Polar metabolites in pooled human blood plasma by HILIC LC-MS, positive ion mode

A pooled human plasma reference material was extracted with cold methanol and analysed by hydrophilic interaction liquid chromatography with positive electrospray ionisation. HILIC retains small polar compounds such as amino acids, nucleobases and osmolytes that pass through reversed-phase columns.

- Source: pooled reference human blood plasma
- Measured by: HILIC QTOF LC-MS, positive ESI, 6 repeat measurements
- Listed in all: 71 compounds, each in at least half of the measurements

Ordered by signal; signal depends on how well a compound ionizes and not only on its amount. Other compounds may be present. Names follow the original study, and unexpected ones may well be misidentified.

- Histidine
- Glutamine
- Betaine
- Glutamic acid or N-Methyl-D-aspartic acid
- Leucine
- Lysine
- Threonine or Homoserine
- Uric acid
- Carnitine
- 3-Methylhistidine
- Pyroglutamic acid
- Phenylalanine
- Tyrosine
- 4-Hydroxyproline
- Ornithine
- Caffeine
- Paraxanthine or Theobromine or Theophylline
- Proline
- Hypoxanthine or Deoxyinosine
- Valine
- Tryptophan
- Cotinine
- Serine
- Carnosine
- Asparagine
- Acetaminophen
- Pipecolic acid
- ADMA
- Methionine
- Creatine
- Aspartic acid
- Sarcosine
- Xanthine
- Alloxanthine
- Phosphoethanolamine
- Tryptamine
- Taurine
- Nicotinamide
- 3-Hydroxyproline
- Phenylacetylglutamine
- 5-Aminolevulinic acid
- Kynurenine
- Dimethylglycine or GABA
- Sucrose
- AMP
- N-Acetylcarnosine
- 7-Methylguanine
- Aminocaproic acid
- Prolylhydroxyproline
- Pyroglutamylglycine
- Kynurenic acid
- Glucose
- Nicotine
- Alanine
- 1-Methyluric acid
- Prolylglycine
- Alanylleucine
- 4-Pyridoxic acid
- Nicotinic acid
- Glucosamine
- Cytosine
- Creatinine
- Methylhippuric acid
- Allantoin
- Cystathionine
- Cortisone
- Methyl picolinate
- 2-Furoylglycine
- Hypotaurine
- Citrulline
- S-Adenosylhomocysteine

Free amino acids such as histidine, glutamine, leucine and lysine lead the list, together with betaine, uric acid and carnitine. Caffeine and its dimethylxanthine metabolites, cotinine, nicotine and acetaminophen record diet, smoking and medication among the donors. Glucose ranks low because it ionises poorly in this mode, so intensities are not concentrations.